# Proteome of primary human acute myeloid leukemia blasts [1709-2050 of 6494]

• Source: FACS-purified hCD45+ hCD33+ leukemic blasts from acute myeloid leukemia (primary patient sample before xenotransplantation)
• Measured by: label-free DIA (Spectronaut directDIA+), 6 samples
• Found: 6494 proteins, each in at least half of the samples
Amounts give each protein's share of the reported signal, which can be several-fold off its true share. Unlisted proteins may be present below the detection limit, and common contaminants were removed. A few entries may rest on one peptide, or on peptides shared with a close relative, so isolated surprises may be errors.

| gene | name | share (ppm) | seen in |
| --- | --- | --- | --- |
| NDUFV2 | NADH dehydrogenase [ubiquinone] flavoprotein 2, mitochondrial | 81 | 6/6 |
| MRPS22 | Small ribosomal subunit protein mS22 | 81 | 6/6 |
| GYG1 | Glycogenin-1 | 81 | 6/6 |
| KPNA2 | Importin subunit alpha-1 | 81 | 6/6 |
| OAT | Ornithine aminotransferase, mitochondrial | 81 | 6/6 |
| ACP1 | Low molecular weight phosphotyrosine protein phosphatase | 81 | 6/6 |
| SRPRA | Signal recognition particle receptor subunit alpha | 81 | 6/6 |
| NECAP2 | Adaptin ear-binding coat-associated protein 2 | 81 | 6/6 |
| EDF1 | Endothelial differentiation-related factor 1 | 81 | 6/6 |
| ARFGAP2 | ADP-ribosylation factor GTPase-activating protein 2 | 80 | 6/6 |
| CD55 | Complement decay-accelerating factor | 80 | 6/6 |
| TERT | Telomerase reverse transcriptase | 80 | 6/6 |
| Atl2 | Atlastin-2 | 80 | 6/6 |
| TUBG1 | Tubulin gamma-1 chain | 80 | 6/6 |
| DYNC1LI1 | Cytoplasmic dynein 1 light intermediate chain 1 | 80 | 6/6 |
| CYBB | NADPH oxidase 2 | 80 | 5/6 |
| WDR43 | WD repeat-containing protein 43 | 80 | 6/6 |
| OTUB1 | Ubiquitin thioesterase OTUB1 | 80 | 6/6 |
| MVB12A | Multivesicular body subunit 12A | 80 | 6/6 |
| RPL26 | Large ribosomal subunit protein uL24 | 80 | 6/6 |
| SEPTIN9 | Septin-9 | 80 | 6/6 |
| MRPL39 | Large ribosomal subunit protein mL39 | 80 | 6/6 |
| LST1 | Leukocyte-specific transcript 1 protein | 80 | 6/6 |
| CWF19L1 | CWF19-like protein 1 | 80 | 6/6 |
| PPP1R21 | Protein phosphatase 1 regulatory subunit 21 | 80 | 6/6 |
| GSTM4 | Glutathione S-transferase Mu 4 | 80 | 5/6 |
| PPP2R5D | Serine/threonine-protein phosphatase 2A 56 kDa regulatory subunit delta isoform | 80 | 6/6 |
| SMC2 | Structural maintenance of chromosomes protein 2 | 80 | 6/6 |
| ALG8 | Dolichyl pyrophosphate Glc1Man9GlcNAc2 alpha-1,3-glucosyltransferase | 80 | 6/6 |
| ATP1B3 | Sodium/potassium-transporting ATPase subunit beta-3 | 80 | 6/6 |
| XPO7 | Exportin-7 | 80 | 6/6 |
| RUFY1 | RUN and FYVE domain-containing protein 1 | 80 | 6/6 |
| LY75 | Lymphocyte antigen 75 | 79 | 6/6 |
| RPS29 | Small ribosomal subunit protein uS14 | 79 | 6/6 |
| VPS18 | Vacuolar protein sorting-associated protein 18 homolog | 79 | 6/6 |
| SF3B2 | Splicing factor 3B subunit 2 | 79 | 6/6 |
| LMAN2L | VIP36-like protein | 79 | 6/6 |
| USP11 | Ubiquitin carboxyl-terminal hydrolase 11 | 79 | 6/6 |
| Snx12 | Sorting nexin-12 | 79 | 6/6 |
| SARDH | Sarcosine dehydrogenase, mitochondrial | 79 | 6/6 |
| GAR1 | H/ACA ribonucleoprotein complex subunit 1 | 79 | 6/6 |
| EML2 | Echinoderm microtubule-associated protein-like 2 | 79 | 6/6 |
| MRPL48 | Large ribosomal subunit protein mL48 | 79 | 6/6 |
| UTP20 | Small subunit processome component 20 homolog | 79 | 6/6 |
| DIDO1 | Death-inducer obliterator 1 | 79 | 6/6 |
| LIMS1 | LIM and senescent cell antigen-like-containing domain protein 1 | 79 | 6/6 |
| DDX3X | ATP-dependent RNA helicase DDX3X | 79 | 6/6 |
| SPNS1 | Protein spinster homolog 1 | 79 | 6/6 |
| ORC3 | Origin recognition complex subunit 3 | 78 | 6/6 |
| RGS14 | Regulator of G-protein signaling 14 | 78 | 6/6 |
| UBE2K | Ubiquitin-conjugating enzyme E2 K | 78 | 6/6 |
| TMA16 | Translation machinery-associated protein 16 | 78 | 6/6 |
| RABEP1 | Rab GTPase-binding effector protein 1 | 78 | 6/6 |
| CHLSN | Protein cholesin | 78 | 6/6 |
| EXOSC8 | Exosome complex component RRP43 | 78 | 6/6 |
| KCTD12 | BTB/POZ domain-containing protein KCTD12 | 78 | 5/6 |
| SLC30A7 | Zinc transporter 7 | 78 | 6/6 |
| IDH3A | Isocitrate dehydrogenase [NAD] subunit alpha, mitochondrial | 78 | 6/6 |
| YIF1B | Protein YIF1B | 78 | 6/6 |
| RALGAPB | Ral GTPase-activating protein subunit beta | 78 | 6/6 |
| ERAP2 | Endoplasmic reticulum aminopeptidase 2 | 78 | 6/6 |
| VEZF1 | Vascular endothelial zinc finger 1 | 78 | 6/6 |
| TUBB6 | Tubulin beta-6 chain | 78 | 6/6 |
| CBLL1 | E3 ubiquitin-protein ligase Hakai | 78 | 6/6 |
| POLR1F | DNA-directed RNA polymerase I subunit RPA43 | 78 | 6/6 |
| PPT1 | Palmitoyl-protein thioesterase 1 | 78 | 6/6 |
| ZCCHC8 | Zinc finger CCHC domain-containing protein 8 | 78 | 6/6 |
| GDI1 | Rab GDP dissociation inhibitor alpha | 78 | 6/6 |
| OSBPL8 | Oxysterol-binding protein-related protein 8 | 77 | 6/6 |
| LYN | Tyrosine-protein kinase Lyn | 77 | 6/6 |
| BPNT1 | 3'(2'),5'-bisphosphate nucleotidase 1 | 77 | 6/6 |
| CRBN | Protein cereblon | 77 | 6/6 |
| NDUFB10 | NADH dehydrogenase [ubiquinone] 1 beta subcomplex subunit 10 | 77 | 6/6 |
| FNTA | Protein farnesyltransferase/geranylgeranyltransferase type-1 subunit alpha | 77 | 6/6 |
| CARHSP1 | Calcium-regulated heat-stable protein 1 | 77 | 6/6 |
| SFXN2 | Sideroflexin-2 | 77 | 6/6 |
| SNRNP70 | U1 small nuclear ribonucleoprotein 70 kDa | 77 | 6/6 |
| EBP | 3-beta-hydroxysteroid-Delta(8),Delta(7)-isomerase | 77 | 6/6 |
| RPL37A | Large ribosomal subunit protein eL43 | 77 | 6/6 |
| DDB1 | DNA damage-binding protein 1 | 77 | 6/6 |
| MPC2 | Mitochondrial pyruvate carrier 2 | 77 | 6/6 |
| SIN3A | Paired amphipathic helix protein Sin3a | 77 | 6/6 |
| IAH1 | Isoamyl acetate-hydrolyzing esterase 1 homolog | 77 | 6/6 |
| PSMD1 | 26S proteasome non-ATPase regulatory subunit 1 | 77 | 6/6 |
| HDHD5 | Haloacid dehalogenase-like hydrolase domain-containing 5 | 76 | 6/6 |
| MTREX | Exosome RNA helicase MTR4 | 76 | 6/6 |
| NELFB | Negative elongation factor B | 76 | 6/6 |
| AATF | Protein AATF | 76 | 6/6 |
| MT-ND4 | NADH-ubiquinone oxidoreductase chain 4 | 76 | 6/6 |
| GIMAP1 | GTPase IMAP family member 1 | 76 | 6/6 |
| TFIP11 | Tuftelin-interacting protein 11 | 76 | 6/6 |
| NUP160 | Nuclear pore complex protein Nup160 | 76 | 6/6 |
| GFM2 | Ribosome-releasing factor 2, mitochondrial | 76 | 6/6 |
| SFXN4 | Sideroflexin-4 | 76 | 6/6 |
| ITGA4 | Integrin alpha-4 | 76 | 6/6 |
| GTF3C2 | General transcription factor 3C polypeptide 2 | 76 | 6/6 |
| STOM | Stomatin | 76 | 6/6 |
| NRM | Nurim | 76 | 6/6 |
| ARID4A | AT-rich interactive domain-containing protein 4A | 76 | 6/6 |
| IDUA | Alpha-L-iduronidase | 76 | 6/6 |
| ARIH1 | E3 ubiquitin-protein ligase ARIH1 | 76 | 6/6 |
| ALDH1B1 | Aldehyde dehydrogenase X, mitochondrial | 75 | 6/6 |
| RPIA | Ribose-5-phosphate isomerase | 75 | 6/6 |
| IKBIP | Inhibitor of nuclear factor kappa-B kinase-interacting protein | 75 | 6/6 |
| COQ3 | Ubiquinone biosynthesis O-methyltransferase, mitochondrial | 75 | 6/6 |
| Kat8 | Histone acetyltransferase KAT8 | 75 | 6/6 |
| AGPAT5 | 1-acyl-sn-glycerol-3-phosphate acyltransferase epsilon | 75 | 6/6 |
| ISG15 | Ubiquitin-like protein ISG15 | 75 | 6/6 |
| CUL1 | Cullin-1 | 75 | 6/6 |
| Mad2l2 | Mitotic spindle assembly checkpoint protein MAD2B | 75 | 6/6 |
| TAOK3 | Serine/threonine-protein kinase TAO3 | 75 | 6/6 |
| ERGIC1 | Endoplasmic reticulum-Golgi intermediate compartment protein 1 | 75 | 6/6 |
| Mrps16 | Small ribosomal subunit protein bS16m | 75 | 6/6 |
| RHEB | GTP-binding protein Rheb | 75 | 6/6 |
| PAK1 | Serine/threonine-protein kinase PAK 1 | 75 | 6/6 |
| ATP5PD | ATP synthase peripheral stalk subunit d, mitochondrial | 75 | 6/6 |
| EXOSC5 | Exosome complex component RRP46 | 75 | 6/6 |
| HCFC1 | Host cell factor 1 | 75 | 6/6 |
| SMC4 | Structural maintenance of chromosomes protein 4 | 75 | 6/6 |
| DUSP23 | Dual specificity protein phosphatase 23 | 75 | 6/6 |
| ARL1 | ADP-ribosylation factor-like protein 1 | 75 | 6/6 |
| APOBR | Apolipoprotein B receptor | 74 | 6/6 |
| IL18 | Interleukin-18 | 74 | 6/6 |
| PCYOX1 | Prenylcysteine oxidase 1 | 74 | 6/6 |
| STAT5A | Signal transducer and activator of transcription 5A | 74 | 6/6 |
| BRIP1 | Fanconi anemia group J protein | 74 | 6/6 |
| MCU | Calcium uniporter protein, mitochondrial | 74 | 6/6 |
| CD74 | HLA class II histocompatibility antigen gamma chain | 74 | 6/6 |
| FHIP2A | FHF complex subunit HOOK interacting protein 2A | 74 | 6/6 |
| SLC35B3 | Adenosine 3'-phospho 5'-phosphosulfate transporter 2 | 74 | 6/6 |
| PDXP | Chronophin | 74 | 6/6 |
| INTS5 | Integrator complex subunit 5 | 74 | 6/6 |
| EFL1 | Elongation factor-like GTPase 1 | 74 | 6/6 |
| TSR1 | Pre-rRNA-processing protein TSR1 homolog | 74 | 6/6 |
| MPP1 | 55 kDa erythrocyte membrane protein | 74 | 6/6 |
| S100A4 | Protein S100-A4 | 74 | 6/6 |
| EHD4 | EH domain-containing protein 4 | 74 | 6/6 |
| ECI2 | Enoyl-CoA delta isomerase 2 | 74 | 6/6 |
| SCAF11 | Protein SCAF11 | 74 | 6/6 |
| NOP9 | Nucleolar protein 9 | 74 | 6/6 |
| MT-ND2 | NADH-ubiquinone oxidoreductase chain 2 | 74 | 6/6 |
| RTRAF | RNA transcription, translation and transport factor protein | 74 | 6/6 |
| SCFD2 | Sec1 family domain-containing protein 2 | 74 | 6/6 |
| NGLY1 | Peptide-N(4)-(N-acetyl-beta-glucosaminyl)asparagine amidase | 74 | 6/6 |
| OXCT1 | Succinyl-CoA:3-ketoacid coenzyme A transferase 1, mitochondrial | 74 | 6/6 |
| MIDEAS | Mitotic deacetylase-associated SANT domain protein | 74 | 6/6 |
| NCBP3 | Nuclear cap-binding protein subunit 3 | 74 | 6/6 |
| FBXO7 | F-box only protein 7 | 74 | 6/6 |
| PSMD11 | 26S proteasome non-ATPase regulatory subunit 11 | 73 | 6/6 |
| PPIP5K2 | Inositol hexakisphosphate and diphosphoinositol-pentakisphosphate kinase 2 | 73 | 6/6 |
| MT-ND5 | NADH-ubiquinone oxidoreductase chain 5 | 73 | 6/6 |
| ZC3HAV1 | Zinc finger CCCH-type antiviral protein 1 | 73 | 6/6 |
| ATP5MK | ATP synthase F(0) complex subunit k, mitochondrial | 73 | 6/6 |
| SLC33A1 | Acetyl-coenzyme A transporter 1 | 73 | 6/6 |
| EEA1 | Early endosome antigen 1 | 73 | 6/6 |
| Pigu | GPI-anchor transamidase component PIGU | 73 | 6/6 |
| EIF3K | Eukaryotic translation initiation factor 3 subunit K | 73 | 6/6 |
| XRCC4 | DNA repair protein XRCC4 | 73 | 6/6 |
| GAPVD1 | GTPase-activating protein and VPS9 domain-containing protein 1 | 73 | 6/6 |
| ZMAT2 | Zinc finger matrin-type protein 2 | 73 | 6/6 |
| CUL4A | Cullin-4A | 73 | 6/6 |
| SRBD1 | S1 RNA-binding domain-containing protein 1 | 73 | 6/6 |
| AASDHPPT | L-aminoadipate-semialdehyde dehydrogenase-phosphopantetheinyl transferase | 73 | 6/6 |
| VPS16 | Vacuolar protein sorting-associated protein 16 homolog | 73 | 6/6 |
| POLR1D | DNA-directed RNA polymerases I and III subunit RPAC2 | 73 | 6/6 |
| EIF4E | Eukaryotic translation initiation factor 4E | 73 | 6/6 |
| Ppil1 | Peptidyl-prolyl cis-trans isomerase-like 1 | 72 | 6/6 |
| GORASP2 | Golgi reassembly-stacking protein 2 | 72 | 6/6 |
| AHCTF1 | Protein ELYS | 72 | 6/6 |
| BUD31 | Protein BUD31 homolog | 72 | 6/6 |
| EXOC3 | Exocyst complex component 3 | 72 | 6/6 |
| CRYZL1 | Quinone oxidoreductase-like protein 1 | 72 | 6/6 |
| SUMF2 | Inactive C-alpha-formylglycine-generating enzyme 2 | 72 | 6/6 |
| LRPAP1 | Alpha-2-macroglobulin receptor-associated protein | 72 | 6/6 |
| PPM1M | Protein phosphatase 1M | 72 | 6/6 |
| PUF60 | Poly(U)-binding-splicing factor PUF60 | 72 | 6/6 |
| SAMSN1 | SAM domain-containing protein SAMSN-1 | 72 | 6/6 |
| COQ5 | 2-methoxy-6-polyprenyl-1,4-benzoquinol methylase, mitochondrial | 72 | 6/6 |
| PPP5C | Serine/threonine-protein phosphatase 5 | 72 | 6/6 |
| MEAF6 | Chromatin modification-related protein MEAF6 | 72 | 6/6 |
| DPF2 | Zinc finger protein ubi-d4 | 72 | 6/6 |
| MYCBP2 | E3 ubiquitin-protein ligase MYCBP2 | 72 | 6/6 |
| HCK | Tyrosine-protein kinase HCK | 72 | 6/6 |
| SDF2L1 | Stromal cell-derived factor 2-like protein 1 | 72 | 6/6 |
| IFI35 | Interferon-induced 35 kDa protein | 72 | 6/6 |
| HMGN4 | High mobility group nucleosome-binding domain-containing protein 4 | 72 | 6/6 |
| DFFB | DNA fragmentation factor subunit beta | 72 | 6/6 |
| AIP | AH receptor-interacting protein | 72 | 6/6 |
| PDHX | Pyruvate dehydrogenase protein X component, mitochondrial | 72 | 6/6 |
| SSH3 | Protein phosphatase Slingshot homolog 3 | 71 | 6/6 |
| USP48 | Ubiquitin carboxyl-terminal hydrolase 48 | 71 | 6/6 |
| COPE | Coatomer subunit epsilon | 71 | 6/6 |
| DNAJC1 | DnaJ homolog subfamily C member 1 | 71 | 6/6 |
| HK3 | Hexokinase-3 | 71 | 5/6 |
| USP14 | Ubiquitin carboxyl-terminal hydrolase 14 | 71 | 6/6 |
| HLA-C | HLA class I histocompatibility antigen, C alpha chain | 71 | 6/6 |
| RAB44 | Ras-related protein Rab-44 | 71 | 6/6 |
| SAFB | Scaffold attachment factor B1 | 71 | 6/6 |
| GALM | Galactose mutarotase | 71 | 6/6 |
| CARS2 | Probable cysteine--tRNA ligase, mitochondrial | 71 | 6/6 |
| PTK2B | Protein-tyrosine kinase 2-beta | 71 | 6/6 |
| ACSL5 | Long-chain-fatty-acid--CoA ligase 5 | 71 | 6/6 |
| CUTC | Copper homeostasis protein cutC homolog | 71 | 6/6 |
| NIF3L1 | NIF3-like protein 1 | 71 | 6/6 |
| CMTR1 | Cap-specific mRNA (nucleoside-2'-O-)-methyltransferase 1 | 71 | 6/6 |
| KHDRBS1 | KH domain-containing, RNA-binding, signal transduction-associated protein 1 | 71 | 6/6 |
| GBP1 | Guanylate-binding protein 1 | 71 | 3/6 |
| POP1 | Ribonucleases P/MRP protein subunit POP1 | 71 | 6/6 |
| STK11 | Serine/threonine-protein kinase STK11 | 70 | 6/6 |
| OAS2 | 2'-5'-oligoadenylate synthase 2 | 70 | 6/6 |
| SLC35B2 | Adenosine 3'-phospho 5'-phosphosulfate transporter 1 | 70 | 6/6 |
| Anapc10 | Anaphase-promoting complex subunit 10 | 70 | 6/6 |
| ALDH1L1 | Cytosolic 10-formyltetrahydrofolate dehydrogenase | 70 | 6/6 |
| NCBP1 | Nuclear cap-binding protein subunit 1 | 70 | 6/6 |
| MAPKAPK3 | MAP kinase-activated protein kinase 3 | 70 | 6/6 |
| GYS1 | Glycogen [starch] synthase, muscle | 70 | 6/6 |
| WDR11 | WD repeat-containing protein 11 | 70 | 6/6 |
| PEPD | Xaa-Pro dipeptidase | 70 | 6/6 |
| CHCHD3 | MICOS complex subunit MIC19 | 70 | 6/6 |
| GAK | Cyclin-G-associated kinase | 70 | 6/6 |
| Mfap1a/Mfap1b | Microfibrillar-associated protein 1A | 70 | 6/6 |
| NOL7 | U3 small nucleolar RNA-associated protein NOL7 | 70 | 6/6 |
| RCSD1 | CapZ-interacting protein | 70 | 6/6 |
| ENDOD1 | Endonuclease domain-containing 1 protein | 70 | 6/6 |
| DPYSL2 | Dihydropyrimidinase-related protein 2 | 70 | 6/6 |
| HTATSF1 | 17S U2 SnRNP complex component HTATSF1 | 70 | 6/6 |
| ABCD3 | ATP-binding cassette sub-family D member 3 | 70 | 6/6 |
| MEAK7 | MTOR-associated protein MEAK7 | 70 | 6/6 |
| NT5DC1 | 5'-nucleotidase domain-containing protein 1 | 70 | 6/6 |
| QPCTL | Glutaminyl-peptide cyclotransferase-like protein | 70 | 6/6 |
| Clta | Clathrin light chain A | 70 | 6/6 |
| PRRC1 | Protein PRRC1 | 70 | 6/6 |
| RPS19BP1 | Active regulator of SIRT1 | 70 | 6/6 |
| SRSF2 | Serine/arginine-rich splicing factor 2 | 70 | 6/6 |
| RUNX1 | Runt-related transcription factor 1 | 69 | 6/6 |
| NSUN4 | 5-cytosine rRNA methyltransferase NSUN4 | 69 | 6/6 |
| THOC5 | THO complex subunit 5 | 69 | 6/6 |
| CARNMT1 | Carnosine N-methyltransferase | 69 | 6/6 |
| CYP20A1 | Cytochrome P450 20A1 | 69 | 6/6 |
| ZBTB7A | Zinc finger and BTB domain-containing protein 7A | 69 | 6/6 |
| LACTB | Serine beta-lactamase-like protein LACTB, mitochondrial | 69 | 6/6 |
| CSNK1A1 | Casein kinase I isoform alpha | 69 | 6/6 |
| TUBGCP2 | Gamma-tubulin complex component 2 | 69 | 6/6 |
| WDR81 | WD repeat-containing protein 81 | 69 | 6/6 |
| TMX4 | Thioredoxin-related transmembrane protein 4 | 69 | 6/6 |
| PITHD1 | PITH domain-containing protein 1 | 69 | 6/6 |
| EXOC4 | Exocyst complex component 4 | 69 | 6/6 |
| RANBP1 | Ran-specific GTPase-activating protein | 69 | 6/6 |
| TBC1D15 | TBC1 domain family member 15 | 69 | 6/6 |
| MRM3 | rRNA methyltransferase 3, mitochondrial | 69 | 6/6 |
| TCF20 | Transcription factor 20 | 69 | 6/6 |
| Eloc | Elongin-C | 69 | 6/6 |
| P3H1 | Prolyl 3-hydroxylase 1 | 69 | 6/6 |
| CHORDC1 | Cysteine and histidine-rich domain-containing protein 1 | 69 | 6/6 |
| TMBIM6 | Bax inhibitor 1 | 69 | 6/6 |
| EML4 | Echinoderm microtubule-associated protein-like 4 | 69 | 6/6 |
| Ppp3ca | Protein phosphatase 3 catalytic subunit alpha | 69 | 6/6 |
| TBCD | Tubulin-specific chaperone D | 69 | 6/6 |
| MROH1 | Maestro heat-like repeat-containing protein family member 1 | 68 | 6/6 |
| LCLAT1 | Lysocardiolipin acyltransferase 1 | 68 | 6/6 |
| PARP4 | Protein mono-ADP-ribosyltransferase PARP4 | 68 | 6/6 |
| TARBP1 | tRNA (guanosine(18)-2'-O)-methyltransferase TARBP1 | 68 | 6/6 |
| PSMC3 | 26S proteasome regulatory subunit 6A | 68 | 6/6 |
| LAMTOR4 | Ragulator complex protein LAMTOR4 | 68 | 6/6 |
| MLLT1 | Protein ENL | 68 | 6/6 |
| MRPS31 | Small ribosomal subunit protein mS31 | 68 | 6/6 |
| SUPV3L1 | ATP-dependent RNA helicase SUPV3L1, mitochondrial | 68 | 6/6 |
| PIGT | GPI-anchor transamidase component PIGT | 68 | 6/6 |
| SEC13 | Protein SEC13 homolog | 68 | 6/6 |
| HLA-E | HLA class I histocompatibility antigen, alpha chain E | 68 | 6/6 |
| Dock4 | Dedicator of cytokinesis protein 4 | 68 | 6/6 |
| MMAB | Corrinoid adenosyltransferase MMAB | 68 | 6/6 |
| GBF1 | Golgi-specific brefeldin A-resistance guanine nucleotide exchange factor 1 | 68 | 6/6 |
| PCID2 | PCI domain-containing protein 2 | 68 | 6/6 |
| RBM10 | RNA-binding protein 10 | 68 | 6/6 |
| SYMPK | Symplekin | 68 | 6/6 |
| MSRA | Mitochondrial peptide methionine sulfoxide reductase | 68 | 6/6 |
| SDR39U1 | Epimerase family protein SDR39U1 | 68 | 6/6 |
| KIN | DNA/RNA-binding protein KIN17 | 68 | 6/6 |
| NT5C | 5'(3')-deoxyribonucleotidase, cytosolic type | 68 | 6/6 |
| SSRP1 | FACT complex subunit SSRP1 | 67 | 6/6 |
| CTPS1 | CTP synthase 1 | 67 | 6/6 |
| Cyria | CYFIP-related Rac1 interactor A | 67 | 6/6 |
| GNA13 | Guanine nucleotide-binding protein subunit alpha-13 | 67 | 6/6 |
| TRNT1 | CCA tRNA nucleotidyltransferase 1, mitochondrial | 67 | 6/6 |
| MYO15B | Unconventional myosin-XVB | 67 | 6/6 |
| EXOC5 | Exocyst complex component 5 | 67 | 6/6 |
| HSPA14 | Heat shock 70 kDa protein 14 | 67 | 6/6 |
| Spi1 | Transcription factor PU.1 | 67 | 6/6 |
| NCOR1 | Nuclear receptor corepressor 1 | 67 | 6/6 |
| BLOC1S3 | Biogenesis of lysosome-related organelles complex 1 subunit 3 | 67 | 6/6 |
| SDHD | Succinate dehydrogenase [ubiquinone] cytochrome b small subunit, mitochondrial | 67 | 6/6 |
| MLKL | Mixed lineage kinase domain-like protein | 67 | 6/6 |
| RASGRP2 | RAS guanyl-releasing protein 2 | 67 | 6/6 |
| NSMAF | Protein FAN | 67 | 6/6 |
| CTDP1 | RNA polymerase II subunit A C-terminal domain phosphatase | 67 | 6/6 |
| TRMT1L | tRNA (guanine(27)-N(2))-dimethyltransferase | 67 | 6/6 |
| GTPBP10 | GTP-binding protein 10 | 67 | 6/6 |
| CHD3 | Chromodomain-helicase-DNA-binding protein 3 | 67 | 6/6 |
| ATM | Serine-protein kinase ATM | 67 | 6/6 |
| STAMBP | STAM-binding protein | 67 | 6/6 |
| HDLBP | Vigilin | 67 | 6/6 |
| RALA | Ras-related protein Ral-A | 67 | 6/6 |
| MMUT | Methylmalonyl-CoA mutase, mitochondrial | 67 | 6/6 |
| Sf3b6 | Splicing factor 3B subunit 6 | 67 | 6/6 |
| BIRC6 | Dual E2 ubiquitin-conjugating enzyme/E3 ubiquitin-protein ligase BIRC6 | 67 | 6/6 |
| XRN1 | 5'-3' exoribonuclease 1 | 67 | 6/6 |
| CDK5RAP3 | CDK5 regulatory subunit-associated protein 3 | 67 | 6/6 |
| CRKL | Crk-like protein | 67 | 6/6 |
| COPS8 | COP9 signalosome complex subunit 8 | 67 | 6/6 |
| ASL | Argininosuccinate lyase | 66 | 6/6 |
| MRPL22 | Large ribosomal subunit protein uL22m | 66 | 6/6 |
| NSDHL | Sterol-4-alpha-carboxylate 3-dehydrogenase, decarboxylating | 66 | 6/6 |
| RBM4 | RNA-binding protein 4 | 66 | 6/6 |
| SGPL1 | Sphingosine-1-phosphate lyase 1 | 66 | 6/6 |
| BAZ1B | Tyrosine-protein kinase BAZ1B | 66 | 6/6 |
| SMAP | Small acidic protein | 66 | 6/6 |
| LCMT1 | Leucine carboxyl methyltransferase 1 | 66 | 6/6 |
| MDN1 | Midasin | 66 | 6/6 |
| SURF1 | Surfeit locus protein 1 | 66 | 6/6 |
| VPS51 | Vacuolar protein sorting-associated protein 51 homolog | 66 | 6/6 |
| RAB27A | Ras-related protein Rab-27A | 66 | 6/6 |
| CRTAP | Cartilage-associated protein | 66 | 6/6 |
| TTC38 | Tetratricopeptide repeat protein 38 | 66 | 6/6 |
| TMLHE | Trimethyllysine dioxygenase, mitochondrial | 66 | 6/6 |
| PSMA1 | Proteasome subunit alpha type-1 | 66 | 6/6 |
| SLC25A40 | Mitochondrial glutathione transporter SLC25A40 | 66 | 6/6 |
| SMPD4 | Sphingomyelin phosphodiesterase 4 | 66 | 6/6 |
| NUDCD1 | NudC domain-containing protein 1 | 66 | 6/6 |
| PNPLA6 | Patatin-like phospholipase domain-containing protein 6 | 66 | 6/6 |
| PRPSAP2 | Phosphoribosyl pyrophosphate synthase-associated protein 2 | 65 | 6/6 |
| SNCA | Alpha-synuclein | 65 | 6/6 |
| HAGH | Hydroxyacylglutathione hydrolase, mitochondrial | 65 | 6/6 |
| POLR3A | DNA-directed RNA polymerase III subunit RPC1 | 65 | 6/6 |
| POLD1 | DNA polymerase delta catalytic subunit | 65 | 6/6 |
| RABL6 | Rab-like protein 6 | 65 | 6/6 |
| TRRAP | Transformation/transcription domain-associated protein | 65 | 6/6 |
| EMC4 | ER membrane protein complex subunit 4 | 65 | 6/6 |
| TBRG4 | FAST kinase domain-containing protein 4 | 65 | 6/6 |
| KIF5B | Kinesin-1 heavy chain | 65 | 6/6 |
| SNRPF | Small nuclear ribonucleoprotein F | 65 | 6/6 |
| URB2 | Unhealthy ribosome biogenesis protein 2 homolog | 65 | 6/6 |